Etfa (Electron transfer flavoprotein subunit alpha, mitochondrial), Mus musculus [Q99LC5] (entries 1 to 298 of 596)

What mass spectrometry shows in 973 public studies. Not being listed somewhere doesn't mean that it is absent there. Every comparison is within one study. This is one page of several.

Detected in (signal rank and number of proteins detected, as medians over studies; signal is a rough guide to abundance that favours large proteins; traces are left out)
adipose tissue — no. 17 of 6500 (1 study)
brown adipose tissue — no. 16 of 3800 (12 studies, middle half 10 to 26)
right ventricle — no. 36 of 4800 (4 studies, 28 to 46)
left ventricle — no. 37 of 4600 (7 studies, 10 to 62)
gonadal adipose tissue — no. 46 of 6400 (1 study)
right atrium — no. 46 of 5500 (2 studies, 27 to 66)
left atrium — no. 46 of 5300 (2 studies, 30 to 63)
heart infarct border zone — no. 36 of 2900 (1 study)
cardiomyocytes — no. 28 of 1600 (4 studies, 19 to 41)
hepatocytes — no. 45 of 3900 (5 studies, 12 to 220)
subcutaneous adipose tissue — no. 60 of 6200 (2 studies, 48 to 71)
primary hepatocytes — no. 54 of 4900 (2 studies, 37 to 72)
subcutaneous white adipose tissue — no. 61 of 6100 (3 studies, 45 to 150)
heart — no. 47 of 3300 (39 studies, middle half 30 to 68)
visceral adipose tissue — no. 67 of 6300 (2 studies, 62 to 72)
heart left ventricle — no. 44 of 2500 (8 studies, middle half 23 to 72)
gonadal white adipocytes — no. 81 of 7600 (1 study)
large intestine — no. 85 of 7300 (1 study)
liver — no. 66 of 4300 (100 studies, middle half 45 to 99)
kidney — no. 70 of 4600 (29 studies, middle half 47 to 120)
kidney tubules — no. 84 of 6100 (2 studies, 69 to 98)
intestinal epithelial cells — no. 110 of 7300 (1 study)
stomach — no. 130 of 7700 (3 studies, 60 to 280)
reprogrammed hepatocytes — no. 89 of 3800 (1 study)
astrocytes — no. 120 of 6800 (2 studies, 110 to 130)
soleus muscle — no. 88 of 3500 (8 studies, middle half 56 to 100)
proximal colon — no. 120 of 5900 (1 study)
epididymal white adipose tissue — no. 110 of 4800 (5 studies, 61 to 170)
diaphragm — no. 130 of 6100 (1 study)
Y1 cells — no. 110 of 3400 (1 study)
submandibular gland — no. 120 of 3900 (1 study)
gastric epithelial cells — no. 120 of 4400 (1 study)
rectus femoris muscle — no. 100 of 2700 (1 study)
distal colon — no. 150 of 6000 (1 study)
colon epithelial cells — no. 140 of 4700 (5 studies, 71 to 600)
muscle — no. 120 of 3500 (3 studies, 96 to 150)
thoracic aorta — no. 140 of 4400 (2 studies, 41 to 230)
cecum — no. 140 of 4200 (1 study)
kidney (Mus musculus with Mouse kidney parvovirus) — no. 96 of 2100 (1 study)
aortic root — no. 110 of 2400 (1 study)
sublingual gland — no. 140 of 3900 (1 study)
quadriceps muscle — no. 130 of 3100 (3 studies, 110 to 220)
skeletal muscle — no. 130 of 3000 (18 studies, middle half 110 to 150)
colon epithelium (Mus musculus with Citrobacter rodentium) — no. 180 of 6300 (1 study)
colon absorptive progenitor cells — no. 96 of 1600 (1 study)
pancreatic islets — no. 180 of 5500 (7 studies, 81 to 370)
pancreatic epithelial cells — no. 180 of 5400 (1 study)
brain endothelial cells — no. 130 of 3100 (7 studies, 63 to 370)
colon enterocytes — no. 95 of 1500 (1 study)
ovary — no. 200 of 6900 (2 studies, 190 to 220)
gastrocnemius muscle — no. 120 of 2300 (8 studies, middle half 97 to 140)
middle cerebral artery — no. 82 of 1100 (1 study)
back skin — no. 150 of 3600 (1 study)
Renca cells — no. 78 of 920 (1 study)
blood basophils — no. 160 of 3700 (1 study)
somatosensory cortex — no. 41 of 250 (1 study)
small intestine epithelium — no. 170 of 4200 (2 studies, 150 to 190)
triceps brachii muscle — no. 120 of 2000 (1 study)
glomeruli — no. 260 of 9700 (1 study)
hepatoma cells — no. 250 of 8600 (1 study)
extensor digitorum longus muscle — no. 150 of 3400 (2 studies, 140 to 170)
colon crypt stem cells — no. 110 of 1600 (1 study)
lymph node fibroblastic reticular cells — no. 140 of 2800 (1 study)
glomerulus — no. 180 of 4200 (5 studies, 120 to 440)
kidney cortex — no. 120 of 1700 (2 studies, 40 to 190)
aorta — no. 150 of 2800 (6 studies, 110 to 710)
fetal liver HSPCs — no. 170 of 3800 (1 study)
skin fibroblasts — no. 210 of 5400 (1 study)
lacrimal gland — no. 110 of 1500 (1 study)
preosteoclasts — no. 220 of 5600 (1 study)
Neuro-2a cells — no. 220 of 5200 (4 studies, 200 to 400)
podocytes — no. 220 of 5500 (2 studies, 220 to 230)
MIN6 cells — no. 230 of 5600 (2 studies, 220 to 240)
GT1-7 cells — no. 190 of 3700 (1 study)
pancreatic beta cells — no. 160 of 2700 (2 studies, 25 to 300)
bone marrow-derived dendritic cells (Mus musculus with Murine coronavirus) — no. 160 of 2600 (1 study)
splenic red pulp macrophages — no. 260 of 6400 (1 study)
Purkinje cells — no. 170 of 2600 (1 study)
tibialis anterior muscle — no. 150 of 1900 (4 studies, 92 to 220)
hematopoietic progenitor cells — no. 280 of 6600 (1 study)
thymus — no. 310 of 7800 (3 studies, 300 to 450)
granulosa cells — no. 200 of 3200 (1 study)
pancreas — no. 240 of 4800 (4 studies, 110 to 560)
pluripotent stem cells — no. 290 of 7000 (1 study)
3T3-L1 adipocytes — no. 190 of 3000 (1 study)
colon secretory progenitor cells — no. 120 of 1100 (1 study)
circle of Willis — no. 220 of 4000 (1 study)
preCFU-E bone marrow progenitors — no. 240 of 4400 (1 study)
lung tumor — no. 260 of 5000 (2 studies, 96 to 420)
C2C12 myotubes — no. 220 of 3700 (4 studies, 130 to 320)
intestinal villus — no. 120 of 1000 (1 study)
dorsal root ganglion — no. 330 of 7900 (3 studies, 300 to 470)
lung — no. 260 of 5000 (22 studies, middle half 180 to 410)
muscle-tendon junction — no. 220 of 3400 (1 study)
C2C12 cells — no. 300 of 6100 (2 studies, 190 to 410)
liver-recruited macrophages — no. 260 of 4600 (1 study)
mesangial cells — no. 230 of 3500 (1 study)
AML cells — no. 290 of 5600 (1 study)
pulmonary artery smooth muscle cells — no. 180 of 2200 (1 study)
spleen B cells — no. 300 of 5900 (2 studies, 290 to 310)
cochlea — no. 140 of 1300 (1 study)
marginal zone B cells — no. 280 of 4900 (1 study)
splenic marginal zone B cells — no. 280 of 4900 (1 study)
mini-oocytes — no. 310 of 6000 (1 study)
J774A.1 cells — no. 310 of 5900 (1 study)
MH22a cells — no. 320 of 6300 (1 study)
small mesenteric artery — no. 130 of 1100 (1 study)
colon tuft cells — no. 120 of 830 (1 study)
intestinal organoids — no. 280 of 4600 (3 studies, 190 to 330)
small intestine — no. 300 of 5200 (3 studies, 75 to 510)
MutuDC cells — no. 340 of 6400 (1 study)
hippocampal neurons — no. 370 of 7300 (2 studies, 300 to 430)
IMG microglial cells — no. 380 of 7700 (2 studies, 310 to 440)
aortic arch — no. 180 of 1700 (3 studies, 140 to 250)
preMegE bone marrow progenitors — no. 280 of 4200 (1 study)
NCU10K cells — no. 260 of 3600 (1 study)
alveolar macrophages — no. 280 of 4000 (1 study)
colon — no. 260 of 3400 (11 studies, middle half 140 to 360)
Hoxb8-derived macrophages — no. 320 of 5100 (2 studies, 300 to 340)
forebrain — no. 310 of 4700 (2 studies, 270 to 340)
paw skin — no. 370 of 6900 (2 studies, 340 to 400)
prostate — no. 250 of 3100 (2 studies, 200 to 300)
bone marrow — no. 300 of 4400 (4 studies, 210 to 720)
bEnd.3 cells — no. 330 of 5300 (2 studies, 280 to 380)
immortalized bone marrow-derived macrophages — no. 300 of 4400 (5 studies, 250 to 1500)
gonadal white adipose tissue — no. 150 of 1000 (1 study)
cortical thymic epithelial cells — no. 250 of 2900 (1 study)
TtT/GF cells — no. 200 of 2000 (1 study)
RAW264.7 cells (Mus musculus with Streptococcus suis) — no. 250 of 2800 (1 study)
renal proximal tubule cells — no. 220 of 2000 (1 study)
peritoneal macrophages — no. 400 of 6800 (1 study)
kidney medullary cells — no. 320 of 4200 (1 study)
spermatocytes — no. 410 of 7000 (1 study)
lung fibroblasts — no. 420 of 7100 (1 study)
bone marrow-derived dendritic cells — no. 270 of 2900 (2 studies, 140 to 400)
spinal cord — no. 290 of 3300 (6 studies, 230 to 640)
LM3 cells — no. 380 of 5800 (1 study)
alveolar type 2 cells — no. 310 of 3700 (1 study)
blastocyst — no. 330 of 4200 (5 studies, 130 to 690)
intestine — no. 400 of 6000 (4 studies, 320 to 490)
activated splenocytes — no. 370 of 5000 (1 study)
lineage-negative bone marrow cells — no. 330 of 4000 (1 study)
bone marrow monocytes — no. 340 of 4100 (1 study)
cardiac outflow tract — no. 420 of 6200 (1 study)
cortical cultures — no. 340 of 4200 (1 study)
gastruloids — no. 370 of 5000 (1 study)
blood progenitor cells — no. 480 of 8300 (1 study)
B16 cells — no. 400 of 5600 (1 study)
peritoneal mast cells — no. 360 of 4700 (1 study)
fibroblasts — no. 420 of 6400 (2 studies, 350 to 500)
osteoclasts — no. 310 of 3400 (1 study)
cancer-associated fibroblasts — no. 400 of 5500 (1 study)
EpH4 cells — no. 230 of 1800 (1 study)
macrophages — no. 400 of 5500 (2 studies, 240 to 560)
Hoxb8 progenitor cells — no. 370 of 4800 (1 study)
neuroblastoma tumor — no. 490 of 8200 (2 studies, 430 to 540)
oocytes and preimplantation embryos — no. 280 of 2600 (1 study)
CGR8 cells — no. 420 of 6000 (1 study)
glomerular endothelial cells — no. 350 of 4000 (1 study)
bone marrow inflammatory monocytes — no. 450 of 6700 (1 study)
Ba/F3 cells — no. 380 of 4900 (3 studies, 170 to 390)
olfactory bulb — no. 330 of 3600 (3 studies, 210 to 550)
B cells — no. 430 of 6000 (3 studies, 420 to 500)
peritoneal exudate cells — no. 380 of 4700 (1 study)
spleen — no. 450 of 6600 (11 studies, middle half 340 to 540)
cortical cultures (Mus musculus with Human alphaherpesvirus 1) — no. 360 of 4100 (1 study)
sciatic nerve — no. 420 of 5500 (6 studies, 270 to 1700)
cultured microglia — no. 480 of 7000 (1 study)
activated B cells — no. 510 of 7800 (2 studies, 380 to 640)
RAW264.7 cells — no. 360 of 3800 (6 studies, 91 to 570)
primary myoblasts — no. 410 of 5000 (2 studies, 250 to 570)
trachea — no. 210 of 1300 (1 study)
spinal cord macrophages — no. 530 of 8400 (1 study)
microglia — no. 440 of 5600 (10 studies, middle half 330 to 500)
CD4+ T cells — no. 460 of 6100 (9 studies, middle half 420 to 570)
liver sinusoidal endothelial cells — no. 480 of 6500 (1 study)
mIMCD-3 cells — no. 420 of 5100 (2 studies, 380 to 460)
jejunum — no. 400 of 4500 (4 studies, 140 to 2200)
natural killer cells — no. 400 of 4600 (2 studies, 360 to 440)
testis — no. 410 of 4800 (10 studies, middle half 270 to 720)
bone marrow pro/pre-B cells — no. 390 of 4200 (1 study)
lung adenocarcinoma cells — no. 450 of 5500 (1 study)
Hoxb8-FL cells — no. 310 of 2600 (1 study)
PMJ2-R cells — no. 120 of 370 (1 study)
prefrontal cortex — no. 460 of 5600 (4 studies, 310 to 630)
NIH-3T3 cells — no. 400 of 4300 (9 studies, middle half 350 to 520)
suprachiasmatic nucleus — no. 240 of 1500 (1 study)
mixed forebrain culture — no. 360 of 3300 (1 study)
CD8+ T cells — no. 510 of 6500 (15 studies, middle half 440 to 610)
flexor digitorum brevis muscle — no. 260 of 1700 (1 study)
iKras PDAC cells — no. 450 of 5100 (1 study)
muscle stem cells — no. 480 of 5900 (2 studies, 350 to 620)
N9 microglia — no. 500 of 6300 (1 study)
cortical astrocytes — no. 390 of 3900 (2 studies, 250 to 540)
calvarial osteoblasts — no. 440 of 4800 (1 study)
MEF cells — no. 460 of 5100 (1 study)
spleen T cells — no. 370 of 3300 (1 study)
cytotoxic T cells — no. 520 of 6600 (5 studies, 500 to 640)
BMA3.1A7 cells — no. 480 of 5500 (1 study)
Th17 cells — no. 440 of 4600 (2 studies, 380 to 490)
spinal cord stem cell cultures — no. 460 of 4900 (1 study)
cortical GFP-negative cells — no. 410 of 3900 (2 studies, 260 to 560)
Th2 cells — no. 550 of 7200 (2 studies, 210 to 890)
skeletal muscle fibers — no. 250 of 1500 (3 studies, 43 to 260)
superior mesenteric artery — no. 330 of 2400 (1 study)
embryonic stem cells — no. 480 of 5000 (25 studies, middle half 360 to 630)
neocortex — no. 490 of 5100 (1 study)
cortico-hippocampal neurons — no. 420 of 3800 (1 study)
NSC-34 cells — no. 540 of 6300 (1 study)
kidney glomerulus — no. 640 of 8800 (1 study)
embryonic cerebral cortex — no. 540 of 6200 (2 studies, 150 to 920)
medial prefrontal cortex — no. 340 of 2400 (1 study)
KPK cells — no. 420 of 3700 (1 study)
pelvis — no. 540 of 6100 (1 study)
KP-1 cells — no. 420 of 3600 (1 study)
cultured hippocampal neurons — no. 460 of 4400 (1 study)
frontal cortex — no. 460 of 4200 (3 studies, 230 to 650)
immortalized macrophages — no. 410 of 3400 (2 studies, 360 to 460)
Hoxb8-derived neutrophils — no. 440 of 3900 (1 study)
LLC cells — no. 530 of 5500 (1 study)
neural stem cells — no. 440 of 3600 (4 studies, 160 to 1400)
hypothalamus — no. 460 of 3900 (9 studies, middle half 350 to 640)
γδT17 cells — no. 570 of 6100 (1 study)
cerebellum — no. 450 of 3600 (11 studies, middle half 260 to 520)
lymph node T cells — no. 620 of 7000 (1 study)
muscle satellite cells — no. 390 of 2700 (1 study)
heart endothelial cells — no. 220 of 820 (1 study)
ventral tegmental area — no. 430 of 3200 (1 study)
B16-F10 cells — no. 660 of 7400 (1 study)
colonic mucus — no. 300 of 1500 (1 study)
forearm bone — no. 620 of 6400 (1 study)
lung neutrophils — no. 490 of 4000 (2 studies, 280 to 700)
naive CD8+ T cells — no. 530 of 4700 (2 studies, 470 to 600)
germinal vesicle oocytes — no. 480 of 3800 (2 studies, 430 to 530)
forepaw — no. 460 of 3500 (1 study)
ileum — no. 310 of 1600 (3 studies, 260 to 450)
neural retina — no. 620 of 6200 (2 studies, 490 to 750)
sperm — no. 510 of 4200 (3 studies, 360 to 1300)
corpus callosum — no. 560 of 5100 (2 studies, 480 to 630)
AML12 cells — no. 500 of 4100 (3 studies, 220 to 540)
cortical neurons — no. 550 of 4900 (9 studies, middle half 500 to 740)
embryonic fibroblasts — no. 550 of 5000 (25 studies, middle half 470 to 750)
tenocytes — no. 630 of 6200 (1 study)
brain — no. 530 of 4400 (46 studies, middle half 390 to 710)
leukemia stem cells — no. 630 of 6100 (2 studies, 490 to 760)
striatum — no. 550 of 4700 (11 studies, middle half 390 to 630)
LSK hematopoietic stem and progenitor cells — no. 320 of 1500 (1 study)
pre-B cells — no. 450 of 3000 (2 studies, 390 to 500)
naive CD4+ T cells — no. 480 of 3500 (4 studies, 440 to 1100)
T-cell blasts — no. 540 of 4100 (1 study)
bone marrow-derived macrophages — no. 500 of 3600 (13 studies, middle half 340 to 580)
femur — no. 510 of 3700 (2 studies, 360 to 660)
spinal cord neural stem cells — no. 620 of 5400 (1 study)
dorsal root ganglion macrophages — no. 360 of 1900 (1 study)
intestinal dendritic cells — no. 200 of 580 (1 study)
T cells — no. 600 of 5100 (4 studies, 320 to 760)
hippocampus — no. 540 of 4100 (49 studies, middle half 380 to 690)
ventral mesencephalon — no. 330 of 1500 (1 study)
thalamus — no. 610 of 5200 (2 studies, 350 to 880)
tendon — no. 470 of 3000 (2 studies, 470 to 480)
Paneth cells — no. 590 of 4600 (1 study)
hippocampal slice culture — no. 370 of 1800 (1 study)
nucleus accumbens — no. 360 of 1700 (4 studies, 290 to 440)
anterior presomitic mesoderm — no. 760 of 7500 (1 study)
pericytes — no. 630 of 5000 (1 study)
Paneth cells (Mus musculus with Salmonella enterica) — no. 600 of 4600 (1 study)
liver endothelial cells — no. 570 of 4100 (1 study)
pancreatic cancer cells — no. 770 of 7100 (1 study)
somites — no. 790 of 7500 (1 study)
type II pneumocytes — no. 370 of 1600 (1 study)
cerebral cortex — no. 620 of 4400 (16 studies, middle half 550 to 760)
ileum (Mus musculus with Schistosoma mansoni) — no. 310 of 1100 (1 study)
colon (Mus musculus with Citrobacter rodentium) — no. 660 of 4700 (1 study)
posterior presomitic mesoderm — no. 840 of 7400 (1 study)
activated T cells — no. 470 of 2300 (1 study)
hematopoietic stem cells — no. 380 of 1500 (3 studies, 190 to 700)
primary neurons — no. 700 of 5000 (2 studies, 260 to 1100)
skin — no. 510 of 2600 (4 studies, 370 to 580)
nucleus pulposus — no. 650 of 4300 (1 study)
embryo head — no. 860 of 7400 (1 study)
BV-2 cells — no. 780 of 6000 (5 studies, 270 to 900)
CT26 cells — no. 470 of 2100 (1 study)
abscess interface (Mus musculus with Staphylococcus aureus) — no. 480 of 2200 (1 study)
cortical neurons (Mus musculus with West Nile virus) — no. 710 of 4800 (1 study)
ear dermis — no. 460 of 2000 (1 study)
motor cortex — no. 470 of 2100 (1 study)
monocytic MDSCs — no. 450 of 1900 (1 study)
C2C12 myoblasts — no. 430 of 1700 (1 study)
Hepa 1-6 cells — no. 820 of 6100 (2 studies, 780 to 850)
bone marrow neutrophils — no. 640 of 3700 (4 studies, 330 to 1000)
RIL-175 cells — no. 460 of 1900 (1 study)
MPC3 cells — no. 530 of 2500 (1 study)
medial forebrain bundle — no. 410 of 1500 (1 study)
feces (microbial community with Mus musculus) — no. 240 of 530 (2 studies, 180 to 310)
lens — no. 590 of 3100 (2 studies, 570 to 620)
ML-1 cells — no. 890 of 7000 (1 study)
calvaria — no. 720 of 4600 (1 study)
cortex — no. 620 of 3400 (4 studies, 470 to 1600)